## Prkca – Protein kinase C alpha type in Rattus norvegicus

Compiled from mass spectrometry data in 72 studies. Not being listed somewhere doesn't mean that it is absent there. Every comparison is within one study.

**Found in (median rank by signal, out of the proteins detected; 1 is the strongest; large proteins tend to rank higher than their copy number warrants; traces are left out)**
- neurointermediate lobe of pituitary — rank 380 of 7400 (2 studies, 360 to 400)
- hippocampus — rank 530 of 4200 (10 studies, middle half 280 to 1000)
- lateral septum — rank 540 of 3800 (1 study)
- frontal cortex — rank 790 of 5800 (2 studies, 770 to 800)
- intestinal fluid — rank 250 of 480 (1 study)
- trigeminal ganglion — rank 820 of 4800 (1 study)
- medial prefrontal cortex — rank 850 of 4500 (1 study)
- urine — rank 580 of 1900 (1 study)
- cerebellar white matter — rank 940 of 4900 (1 study)
- cerebellum molecular layer — rank 980 of 5100 (1 study)
- nucleus accumbens — rank 1100 of 5900 (2 studies, 900 to 1400)
- cardiomyocytes — rank 1100 of 5500 (1 study)
- cortical neurons — rank 1100 of 4700 (1 study)
- cultured neuronal cells — rank 1300 of 6300 (1 study)
- oligodendrocyte precursor cells — rank 1000 of 3400 (1 study)
- neocortex — rank 1000 of 3300 (1 study)
- blood — rank 700 of 1400 (1 study)
- medial amygdala — rank 1300 of 4500 (1 study)
- RCS cells — rank 1100 of 3400 (1 study)
- brain — rank 1200 of 3100 (8 studies, middle half 1000 to 1500)
- PC12 cells — rank 1200 of 2700 (2 studies, 730 to 1700)
- glomerulus — rank 2000 of 6200 (1 study)
- cochlea — rank 1200 of 2000 (1 study)
- colon — rank 1200 of 1800 (1 study)
- INS-1 832/13 cells — rank 1600 of 3200 (1 study)
- INS-1 cells — rank 2100 of 5000 (1 study)
- cerebral cortex — rank 1900 of 3900 (1 study)
- heart ventricle — rank 1400 of 2100 (1 study)
- heart — rank 2400 of 5500 (4 studies, 1500 to 3600)
- left atrium — rank 2400 of 5600 (1 study)
- bone marrow mesenchymal stromal cells — rank 2800 of 7300 (1 study)
- spinal cord — rank 2600 of 6200 (3 studies, 1100 to 2600)
- kidney — rank 3000 of 7600 (2 studies, 2400 to 3700)
- liver — rank 2200 of 4100 (5 studies, 1700 to 4700)
- kidney tubules — rank 2700 of 5900 (1 study)
- INS-1E cells — rank 3500 of 10000 (1 study)
- right atrium — rank 2700 of 5700 (1 study)
- lung — rank 3300 of 7600 (2 studies, 3100 to 3500)
- right ventricle — rank 3000 of 5300 (1 study)
- left ventricle — rank 3400 of 5400 (1 study)
- primitive heart tube — rank 4700 of 7100 (1 study)

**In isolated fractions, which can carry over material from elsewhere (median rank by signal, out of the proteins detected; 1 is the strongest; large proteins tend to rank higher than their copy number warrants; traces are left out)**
- cultured neurons, membranes — rank 160 of 2300 (1 study)
- brain, synaptic vesicles — rank 330 of 2300 (2 studies, 150 to 500)
- frontal cortex, synaptosomes — rank 820 of 6700 (1 study)
- hippocampus, synaptosomes — rank 460 of 2100 (1 study)
- hippocampus, synaptoneurosomes — rank 660 of 3800 (1 study)
- L6 myoblasts, membranes — rank 1300 of 6200 (1 study)
- INS-1E cells, cytoplasm — rank 1600 of 6800 (1 study)

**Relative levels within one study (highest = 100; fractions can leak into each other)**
- fractions of INS-1E cells: cytoplasm 100, whole 29, nucleus 1, membranes 1

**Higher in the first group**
- angiotumoroid (tumor cells plus microvascular fragments) vs microvascular fragment spheroid, in angiotumoroids of primary rat breast tumor cells co-cultured with adipose-derived microvascular fragments in low-attachment culture vs spheroids of rat adipose-derived microvascular fragments grown in low-attachment culture: 1.6× (n=4)
- doxorubicin vs saline, in hearts of young Sprague-Dawley rats, males and females pooled: 2.8× (n=6)
- 4 h after 13.5 min ischemia-reperfusion vs early time point, without preconditioning, in left ventricular myocardium of adult male Sprague-Dawley rats: 2× (n=8)

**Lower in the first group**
- bile acid diet (1% w/w, 10 days) vs control diet, in colonic epithelial cells isolated from male Wistar Munich rats: 1.3× (n=5)
- NHE6 knockout vs wild type, in hippocampus of 8.5-month-old male rats: 1.4× (n=7)
- bronchopulmonary dysplasia model with vehicle vs sham, in lungs of neonatal rats: quantified only in Sham (n=6)
- Torin1 vs untreated, Fam134a/b/c triple knockout, in rat RCS chondrosarcoma cells: 1.5× (n=4)

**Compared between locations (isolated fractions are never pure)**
- synaptic vesicle fraction vs synaptosome fraction, in Rattus norvegicus brain: 4.7× higher (n=3)
- brain vs liver, in Rattus norvegicus: quantified only in brain (n=3)
- cytoplasm vs total lysate, in Rattus norvegicus INS-1E cells: 2.5× higher (n=3)
- membrane fraction vs total lysate, in Rattus norvegicus INS-1E cells: 33× lower (n=3)
- nucleus vs total lysate, in Rattus norvegicus INS-1E cells: 17× lower (n=3)
- left atrium vs left ventricle, in heart tissue of rats: 2.5× higher (n=3)
- liver vs brain, in Rattus norvegicus: 9.8× lower (n=8, technical repeats)

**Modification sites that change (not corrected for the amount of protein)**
- S10 phosphorylation (P05696): hyperosmotic stress vs untreated, in differentiated rat L6 myotubes: 12× higher (n=3)
- S13 phosphorylation (P05696): TPA vs untreated, in differentiated rat L6 myotubes: 26× higher (n=3)
- S13 phosphorylation (P05696): hyperosmotic stress vs untreated, in differentiated rat L6 myotubes: 12× higher (n=3)